Proximity labelling of mitochondrial TOP3A neighbours in human Flp-In T-REx 293 cells compared with a matrix-targeted BirA* control

TOP3A is a type IA topoisomerase whose mitochondrial isoform separates interlinked daughter mitochondrial DNA molecules after replication, and inside mitochondria it loses about 90 C-terminal residues through cleavage by the mitochondrial processing peptidase. Here TOP3A was fused to the promiscuous biotin ligase BirA* and expressed in human Flp-In T-REx 293 cells grown with biotin, so that proteins near it become biotinylated. Mitochondria were isolated, and biotinylated proteins were captured on streptavidin beads. The control was BirA* sent to the mitochondrial matrix by the COX8 presequence, which labels matrix proteins in general, so proteins enriched with TOP3A are its specific neighbours rather than simply abundant matrix proteins.

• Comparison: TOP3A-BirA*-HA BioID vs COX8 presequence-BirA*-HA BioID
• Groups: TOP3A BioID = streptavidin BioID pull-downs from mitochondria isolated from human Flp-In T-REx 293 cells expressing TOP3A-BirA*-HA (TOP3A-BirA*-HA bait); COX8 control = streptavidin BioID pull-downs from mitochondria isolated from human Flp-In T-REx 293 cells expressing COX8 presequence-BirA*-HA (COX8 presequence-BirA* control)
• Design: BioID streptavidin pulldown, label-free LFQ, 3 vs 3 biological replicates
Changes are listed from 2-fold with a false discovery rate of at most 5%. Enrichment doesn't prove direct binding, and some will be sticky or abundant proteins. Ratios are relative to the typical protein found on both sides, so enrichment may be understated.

Of 252 proteins tested, 13 were enriched.

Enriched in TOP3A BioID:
ATP-dependent RNA helicase SUPV3L1, mitochondrial (SUPV3L1) [Q8IYB8]: 42×, 3/3 agree; ATP-dependent clpX-like chaperone, mitochondrial (CLPX) [O76031]: 17×, 3/3 agree; rRNA methyltransferase 3, mitochondrial (MRM3) [Q9HC36]: 16×, 3/3 agree; tRNA methyltransferase 10 homolog C (TRMT10C) [Q7L0Y3]: 6.7×, 3/3 agree; Single-stranded DNA-binding protein, mitochondrial (SSBP1) [Q04837]: 5.8×, 3/3 agree; Mitochondrial genome maintenance exonuclease 1 (MGME1) [Q9BQP7]: 5.2×, 3/3 agree; Large ribosomal subunit protein mL48 (MRPL48) [Q96GC5]: 5×, 2/2 agree; Large ribosomal subunit protein bL12m (MRPL12) [P52815]: 3×, 3/3 agree.

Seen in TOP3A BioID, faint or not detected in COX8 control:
Mitochondrial nucleoid-associated protein 1 (MTNAP1) [Q9BSJ5]: 3/3 replicates; Leucine-rich PPR motif-containing protein, mitochondrial (LRPPRC) [P42704]: 3/3 replicates; DNA polymerase subunit gamma-1 (POLG) [P54098]: 3/3 replicates; Tryptophan--tRNA ligase, mitochondrial (WARS2) [Q9UGM6]: 3/3 replicates; Large ribosomal subunit protein mL46 (MRPL46) [Q9H2W6]: 3/3 replicates.

The enriched proteins cluster around the mitochondrial nucleoid and mtDNA maintenance: the replicative polymerase POLG, the single-stranded DNA-binding protein SSBP1, the exonuclease MGME1 and the nucleoid protein MTNAP1. Several others act in mitochondrial RNA processing and translation, including the helicase SUPV3L1, the methyltransferases TRMT10C and MRM3, LRPPRC and mitoribosomal proteins, which is consistent with the close packing of nucleoids and RNA granules. BioID reports proximity within a few nanometres rather than direct binding, and the bait was an overexpressed fusion protein.